Title: Proteins co-purifying with Strep-HA-tagged SLC4A3 (AE3) from human HEK293 cells

SLC4A3, or anion exchanger 3 (AE3), is a chloride/bicarbonate exchanger found mainly in heart and brain. A Strep-HA-tagged version was induced with doxycycline in human HEK293 cells, affinity-purified on StrepTactin beads, and the recovered proteins were compared with pull-downs of a GFP control bait. The experiment belongs to a survey of interaction partners across the human solute carrier superfamily.

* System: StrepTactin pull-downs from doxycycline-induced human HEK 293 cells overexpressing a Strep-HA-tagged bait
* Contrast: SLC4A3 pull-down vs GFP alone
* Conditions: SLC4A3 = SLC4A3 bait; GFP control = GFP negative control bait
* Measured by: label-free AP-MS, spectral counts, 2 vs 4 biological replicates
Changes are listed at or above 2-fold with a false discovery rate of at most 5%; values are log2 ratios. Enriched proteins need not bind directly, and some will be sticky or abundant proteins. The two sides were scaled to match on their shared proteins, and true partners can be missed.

Of 2833 proteins tested, 15 were enriched.

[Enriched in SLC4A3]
* ERLIN2, Erlin-2  +7.6, 2/2 agree
* ERLIN1, Erlin-1  +5.8, 2/2 agree
* TMEM33, Transmembrane protein 33  +5.1, 2/2 agree
* RNF5, E3 ubiquitin-protein ligase RNF5  +4.1, 2/2 agree
* PRKAG1, 5'-AMP-activated protein kinase subunit gamma-1  +3.8, 2/2 agree
* BAG2, BAG family molecular chaperone regulator 2  +2.1, 2/2 agree
* ATP2A2, Sarcoplasmic/endoplasmic reticulum calcium ATPase 2  +1.7, 2/2 agree

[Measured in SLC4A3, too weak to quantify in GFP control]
* SLC4A3, Anion exchange protein 3  2/2 replicates
* AHCYL2, Adenosylhomocysteinase 3  2/2 replicates
* AHCYL1, S-adenosylhomocysteine hydrolase-like protein 1  2/2 replicates
* TMUB1, Transmembrane and ubiquitin-like domain-containing protein 1  2/2 replicates
* SLC4A2, Anion exchange protein 2  2/2 replicates
* RNF170, E3 ubiquitin-protein ligase RNF170  2/2 replicates
* SEL1L, Protein sel-1 homolog 1  2/2 replicates
* ABRAXAS2, BRISC complex subunit Abraxas 2  2/2 replicates

Many of the enriched proteins are from ER-associated degradation: the ERLIN1/ERLIN2 complex, the E3 ligases RNF5 and RNF170, SEL1L and TMUB1, together with the chaperone regulator BAG2. This suggests that much of the overexpressed bait is handled by ER quality control. The bait pull-downs recovered fewer proteins overall than the controls, and the related exchanger SLC4A2 may reflect either co-purification of the endogenous protein or peptides shared between the two family members.